Mus musculus Hmg20a, High mobility group protein 20A

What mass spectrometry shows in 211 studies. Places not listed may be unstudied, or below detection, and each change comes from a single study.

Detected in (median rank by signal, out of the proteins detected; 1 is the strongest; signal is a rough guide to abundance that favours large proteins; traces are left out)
orthotopic ovarian tumor — rank 200 of 930 (1 study)
CGR8 cells — rank 760 of 6000 (1 study)
hepatoma cells — rank 1500 of 8600 (1 study)
inhibitory forebrain neurons — rank 1200 of 3800 (1 study)
dentate gyrus granule cell layer — rank 1400 of 3700 (1 study)
blastocyst — rank 1700 of 5200 (2 studies)
activated CD4+ T cells — rank 1700 of 4600 (2 studies, 1400 to 1900)
morula — rank 1600 of 4300 (2 studies, 1400 to 1900)
forebrain excitatory neurons — rank 1700 of 4700 (1 study)
late 2-cell embryo — rank 1800 of 5200 (2 studies, 1300 to 2400)
pancreatic cancer cells — rank 2200 of 7100 (1 study)
naive CD8+ T cells — rank 1800 of 4300 (1 study)
MII oocytes — rank 2000 of 5200 (2 studies, 1300 to 2800)
astrocytes — rank 2400 of 6800 (2 studies, 1300 to 3400)
late 1-cell embryo — rank 2100 of 5200 (2 studies, 1200 to 3000)
small cell lung cancer cells — rank 2200 of 5700 (1 study)
lung tumor — rank 2000 of 4400 (1 study)
cerebral microvessels — rank 1400 of 2300 (1 study)
oocytes and preimplantation embryos — rank 1500 of 2600 (1 study)
dorsal root ganglion — rank 2800 of 8800 (2 studies, 1300 to 4400)
microglia — rank 2500 of 6700 (4 studies, 1800 to 5500)
hippocampal CA pyramidal cell layer — rank 1900 of 3800 (1 study)
cortical GFP-negative cells — rank 2100 of 4700 (1 study)
Th17 cells — rank 2400 of 6000 (1 study)
naive CD4+ T cells — rank 1900 of 3500 (2 studies, 1700 to 2000)
lung adenocarcinoma cells — rank 2400 of 5500 (1 study)
full-grown oocytes — rank 2100 of 4200 (1 study)
E0771 cells — rank 2500 of 6000 (1 study)
cortical neurons (Mus musculus with West Nile virus) — rank 2300 of 4800 (1 study)
anterior presomitic mesoderm — rank 3000 of 7500 (1 study)
T cells — rank 2700 of 6100 (3 studies, 2700 to 3900)
somites — rank 3100 of 7500 (1 study)
bone marrow pro/pre-B cells — rank 2300 of 4200 (1 study)
mini-oocytes — rank 2800 of 6000 (1 study)
pluripotent stem cells — rank 3100 of 7000 (1 study)
pancreatic epithelial cells — rank 2700 of 5400 (1 study)
activated splenocytes — rank 2600 of 5000 (1 study)
femur — rank 3000 of 6200 (1 study)
hematopoietic progenitor cells — rank 3100 of 6600 (1 study)
MIN6 cells — rank 2000 of 3000 (1 study)
spermatogonia — rank 2900 of 5900 (2 studies, 1900 to 3900)
blood basophils — rank 2300 of 3700 (1 study)
embryo head — rank 3300 of 7400 (1 study)
Hepa 1-6 cells — rank 3000 of 6100 (2 studies, 1300 to 4800)
cortical neurons — rank 2900 of 5800 (6 studies, 1700 to 5100)
diaphragm — rank 3000 of 6100 (1 study)
thymus — rank 3500 of 7900 (2 studies, 3300 to 3600)
spleen B cells — rank 3000 of 5900 (2 studies, 2800 to 3200)
CD4+ T cells — rank 3300 of 7100 (7 studies, 2500 to 4200)
preMegE bone marrow progenitors — rank 2600 of 4200 (1 study)
forearm bone — rank 3200 of 6400 (1 study)
splenic red pulp macrophages — rank 3200 of 6400 (1 study)
neuroblastoma tumor — rank 3600 of 8200 (2 studies, 3100 to 4200)
blood progenitor cells — rank 3600 of 8300 (1 study)
Ba/F3 cells — rank 2900 of 5300 (2 studies, 2700 to 3100)
posterior presomitic mesoderm — rank 3400 of 7400 (1 study)
pelvis — rank 3100 of 6100 (1 study)
iKras PDAC cells — rank 2900 of 5100 (1 study)
ovary — rank 3600 of 7900 (1 study)
T-cell blasts — rank 2600 of 4100 (1 study)
retina — rank 3100 of 5800 (5 studies, 1300 to 4000)
BV-2 cells — rank 3400 of 7100 (2 studies, 2500 to 4300)
embryonic stem cells — rank 3100 of 6000 (12 studies, middle half 2700 to 3500)
Neuro-2a cells — rank 3500 of 7200 (2 studies, 2100 to 4800)
fibroblasts — rank 3600 of 7900 (1 study)
mIMCD-3 cells — rank 2900 of 5100 (2 studies, 2600 to 3300)
head — rank 3100 of 5800 (1 study)
marginal zone B cells — rank 2900 of 4900 (1 study)
splenic marginal zone B cells — rank 2900 of 4900 (1 study)
B cells — rank 3200 of 6000 (3 studies, 2300 to 4800)
CD8+ T cells — rank 3500 of 6800 (10 studies, middle half 3000 to 4000)
bone marrow inflammatory monocytes — rank 3500 of 6700 (1 study)
mast cells — rank 3500 of 6600 (1 study)
NIH-3T3 cells — rank 3400 of 6200 (2 studies, 2800 to 4000)
kidney glomerulus — rank 4000 of 8800 (1 study)
embryonic fibroblasts — rank 3700 of 7300 (8 studies, middle half 2900 to 4600)
primary myoblasts — rank 3100 of 5000 (2 studies, 2400 to 3800)
hippocampal neurons — rank 3700 of 7300 (2 studies, 3100 to 4300)
intestinal crypts — rank 2800 of 4100 (1 study)
immortalized bone marrow-derived macrophages — rank 2900 of 4400 (1 study)
colon epithelium (Mus musculus with Citrobacter rodentium) — rank 3500 of 6300 (1 study)
glomerulus — rank 3500 of 6300 (3 studies, 2600 to 3800)
muscle stem cells — rank 3300 of 5900 (2 studies, 2500 to 4200)
kidney medullary cells — rank 2900 of 4200 (1 study)
hippocampus — rank 3700 of 6900 (4 studies, 2800 to 4700)
peritoneal macrophages — rank 3700 of 6800 (1 study)
embryonic cerebral cortex — rank 3600 of 6200 (2 studies, 3100 to 4000)
preCFU-E bone marrow progenitors — rank 3000 of 4400 (1 study)
gastruloids — rank 3200 of 5000 (1 study)
ML-1 cells — rank 3800 of 7000 (1 study)
liver-recruited macrophages — rank 3100 of 4600 (1 study)
round spermatids — rank 3800 of 7000 (1 study)
pancreatic islets — rank 3900 of 7200 (2 studies, 3100 to 4700)
cerebellum — rank 3700 of 6600 (3 studies, 3300 to 4600)
spinal cord stem cell cultures — rank 4000 of 7700 (1 study)
γδT17 cells — rank 3600 of 6100 (1 study)
lymph node T cells — rank 3900 of 7000 (1 study)
retinal progenitor cells — rank 3300 of 4700 (1 study)
cytotoxic T cells — rank 3800 of 6600 (1 study)
spleen — rank 4300 of 8100 (5 studies, 2400 to 5200)
brain — rank 4200 of 7600 (10 studies, middle half 3800 to 4600)
activated B cells — rank 4200 of 7800 (2 studies, 3900 to 4500)
intestine — rank 4300 of 7800 (2 studies, 3400 to 5100)
AML cells — rank 3700 of 5600 (1 study)
blood myeloid cells — rank 3800 of 6000 (1 study)
podocytes — rank 4200 of 7400 (1 study)
thalamus — rank 4700 of 8800 (1 study)
hepatocytes — rank 3800 of 5900 (2 studies, 2300 to 5300)
skin fibroblasts — rank 3700 of 5400 (1 study)
cultured microglia — rank 4300 of 7000 (1 study)
cerebral cortex — rank 4300 of 7000 (5 studies, 830 to 4900)
distal colon — rank 4000 of 6000 (1 study)
skeletal muscle — rank 4500 of 7500 (2 studies, 4200 to 4800)
tenocytes — rank 4100 of 6200 (1 study)
bone marrow-derived macrophages — rank 4700 of 7800 (1 study)
proximal colon — rank 4200 of 5900 (1 study)
MutuDC cells — rank 4300 of 6400 (1 study)
glomeruli — rank 5300 of 9700 (1 study)
ileum — rank 4200 of 6100 (1 study)
liver — rank 4400 of 6500 (6 studies, 2700 to 6000)
IMG microglial cells — rank 4900 of 7700 (2 studies, 4400 to 5400)
colon — rank 5200 of 8800 (3 studies, 4400 to 6200)
spermatocytes — rank 4700 of 7000 (1 study)
Th2 cells — rank 4800 of 7200 (1 study)
kidney — rank 5200 of 8100 (4 studies, 2400 to 5800)
primary neurons — rank 5900 of 9200 (1 study)
testis — rank 5800 of 8600 (3 studies, 5000 to 5800)

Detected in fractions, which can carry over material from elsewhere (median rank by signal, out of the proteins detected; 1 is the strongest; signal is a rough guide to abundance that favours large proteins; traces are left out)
embryonic stem cells, mitotic chromosomes — rank 400 of 3100 (1 study)
brain, pericentric heterochromatin — rank 390 of 2800 (1 study)
forebrain excitatory neurons, nucleus — rank 340 of 2100 (1 study)
embryonic fibroblasts, chromatin gradient fraction 2 — rank 400 of 1900 (1 study)
embryonic stem cells, chromatin — rank 810 of 4200 (3 studies, 550 to 1100)
brain, nucleus — rank 750 of 3100 (1 study)
pluripotent stem cells, chromatin — rank 1400 of 5600 (1 study)
embryonic stem cells, nucleus — rank 1600 of 6700 (1 study)

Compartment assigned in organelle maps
nucleus, including nuclear pore complex — cortical neurons

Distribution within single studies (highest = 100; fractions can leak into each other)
microglia 100, BV-2 cells 25, cultured microglia 22
fractions of neural stem cells: nucleus 100, whole 10, cytosol 10

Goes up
midostaurin (100 nM, 24 h) vs untreated [subcellular fractions of mouse Ba/F3 cells expressing FLT3-ITD in the juxtamembrane domain]: 2x (n=3)
DSS colitis day 80 vs healthy [decellularized extracellular matrix of colon from mice]: 6.1x (n=5)
120 h vs 0 h [mouse embryonic stem cell-derived gastruloids]: 1.6x (n=3)
96 h vs 0 h [mouse embryonic stem cell-derived gastruloids]: 1.7x (n=3)
wild-type Citrobacter rodentium infection vs uninfected [intestinal epithelial cells isolated from the colon of mice]: 1.4x (n=2)
zygotene vs leptotene spermatocytes [sorted male germ cells from mouse testis]: 2.2x (n=3)

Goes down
LPS + IL-4 stimulation vs naive [primary B cells from mouse lymph nodes, activated in culture]: 1.6x (n=3)
LPS and IL-4 (24 h) vs naive [CD19+ B cells sorted from lymph nodes of adult C57BL/6 mice]: 2.5x (n=3)
Compound 27 Elovl1 inhibitor (5 days) vs vehicle [cytoplasmic fraction of bone marrow cells from INR leukemic mice co-cultured with bone marrow endothelial cells]: 1.9x (n=3)
Compound 27 Elovl1 inhibitor (7 days) vs vehicle [membrane fraction of bone marrow cells from INR leukemic mice co-cultured with bone marrow endothelial cells]: 2.7x (n=3)
4 weeks vs 1 week of age [brain of C57BL/6J mice]: 2.3x (n=9)
CD3/CD28 stimulation for 48 h vs not stimulated, Foxk1 knockout [CD8+ T cells from wild-type mice]: 1.6x (n=4)
dTAG-V1 (24 h) vs DMSO [ZFP143-FKBP knock-in E14 mouse embryonic stem cells]: 2.2x (n=4)
LPS (24 h) vs untreated, in Kdm5b knockout cells [immortalized adult-derived mouse microglial (IMG) cells]: 1.7x (n=3)
4 weeks vs 1 week of age [kidney of C57BL/6J mice]: 2.5x (n=10)
cycloheximide vs control [mouse NIH/3T3 fibroblasts]: 3.9x (n=4)
beta-cell Vps41 knockout vs floxed control [pancreatic islets of female mice]: 1.7x (n=3)
24 h 2D culture of primary hepatocytes vs whole liver [primary hepatocytes isolated from liver of adult male C57BL/6NTac mice and 2D-cultured vs liver of adult male C57BL/6NTac mice]: 1.6x (n=8)
dietary restriction vs ad libitum feeding [small intestinal crypts of young mice]: 2.6x (n=4)

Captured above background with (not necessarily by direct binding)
MECP2 BioID pull-down vs luciferase BioID control [BioID streptavidin pull-downs from cultured mouse cortical neurons]: 5.2x (n=3)
flow-sorted mitotic chromosomes vs mitotic lysate pellet [mitotic lysate pellet of metaphase-arrested mouse E14Tg2a embryonic stem cells]: 6.3x (n=3)
wild-type HDAC1-Flag pull-down vs no-rescue control pull-down [anti-FLAG pull-downs from Hdac1/2 double-knockout mouse embryonic stem cells]: quantified only in HDAC1 WT (n=4)
BRD2 (anti-mAID) pull-down vs IgG control [anti-mAID pull-downs from nuclear extracts of mouse embryonic stem cells with endogenous BRD2-mAID-V5]: quantified only in BRD2 pull-down (n=3)
PROX1 pull-down vs control IgG [anti-PROX1 and control IgG chromatin pull-downs from crosslinked nuclear extracts of liver of adult C57BL/6N mice]: 2.4x (n=4)
KLF5 antibody pull-down vs IgG control [anti-KLF5 and control IgG immunoprecipitations from mouse trophoblast stem cells]: quantified only in TSC KLF5 (n=3)

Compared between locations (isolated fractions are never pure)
brain capillary fraction vs whole brain lysate [Mus musculus]: 1.7x higher (n=4)
dentate gyrus granule cells vs CA pyramidal cells [Mus musculus]: 1.7x higher (n=2)
BFP-positive vs reporter-negative cells [FACS-sorted cells from mouse embryonic stem cell-derived gastruloids]: 2.1x lower (n=3)
kidney vs liver, ZT4 [Mus musculus nuclear extract]: 1.7x higher (n=3)
nucleus vs whole cell input [mouse neural stem cells]: 9.6x higher (n=4)
nucleus vs cytosol [mouse neural stem cells]: 9.5x higher (n=4)

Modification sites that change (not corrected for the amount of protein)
S104 phosphorylation (Q9DC33): Ybx1 shRNA knockdown vs non-targeting shRNA [mouse Ba/F3 pro-B cells expressing JAK2 V617F]: 1.7x lower (n=4)
T200 phosphorylation (Q9DC33): high KCl (56 mM, 5 min) vs low KCl (5.6 mM, 5 min) [cultured hippocampal neurons from mouse embryos (DIV21)]: 3.1x higher (n=4)